Bos taurus ATP synthase F(1) complex subunit delta, mitochondrial (ATP5F1D)

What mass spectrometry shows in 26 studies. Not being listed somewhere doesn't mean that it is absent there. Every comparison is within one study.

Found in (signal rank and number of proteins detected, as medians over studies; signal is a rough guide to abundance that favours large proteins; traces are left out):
sperm  no. 150 of 1700 (3 studies, 100 to 230)
testis  no. 310 of 4400 (1 study)
myoblasts  no. 390 of 4800 (1 study)
granulosa cells  no. 410 of 4100 (1 study)
corpus luteum  no. 270 of 1700 (1 study)
skeletal muscle  no. 270 of 590 (2 studies, 150 to 380)
soft palate epithelial cells (Bos taurus with Foot-and-mouth disease virus)  no. 560 of 2400 (1 study)
cumulus cells  no. 570 of 2100 (1 study)
MDBK cells (Bos taurus with Caprine alphaherpesvirus 1)  no. 790 of 3100 (1 study)
MDBK cells  no. 790 of 3100 (1 study)
cerebral cortex  no. 630 of 1200 (1 study)
submandibular gland  no. 1000 of 3100 (1 study)
4-6 cell embryo  no. 760 of 1600 (1 study)
8-12 cell embryo  no. 750 of 1600 (1 study)
embryo  no. 840 of 1700 (1 study)
kidney  no. 1600 of 5200 (1 study)
endometrial epithelial cells  no. 940 of 1700 (1 study)
blastocyst  no. 1000 of 2000 (1 study)
anterior pituitary  no. 1800 of 3800 (1 study)
rumen epithelium  no. 1600 of 3000 (1 study)
arcuate nucleus  no. 2700 of 4300 (1 study)

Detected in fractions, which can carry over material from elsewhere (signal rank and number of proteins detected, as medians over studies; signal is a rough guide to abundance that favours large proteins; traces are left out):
heart, mitochondria  no. 12 of 3500 (1 study)
retinal rod outer segment discs, membranes  no. 21 of 380 (1 study)
rod outer segments, membranes  no. 180 of 2900 (1 study)
liver, membranes  no. 130 of 1000 (1 study)
oviduct, decellularized extracellular matrix  no. 340 of 2500 (1 study)
ovarian cortex, decellularized extracellular matrix  no. 440 of 1900 (1 study)
ovarian medulla, decellularized extracellular matrix  no. 650 of 2200 (1 study)

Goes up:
estrous cycle day 8-12 vs day 5-7 — corpus luteum of German Fleckvieh dairy cows — 1.8-fold (n=8)
conventional differentiation medium vs undifferentiated myoblasts in myoblast medium — primary bovine myoblast lines derived from skeletal muscle and expanded in culture — 1.7-fold (n=2)

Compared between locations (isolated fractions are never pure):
endometrium vs oviduct — Bos taurus decellularized extracellular matrix — 2.3-fold lower (n=10)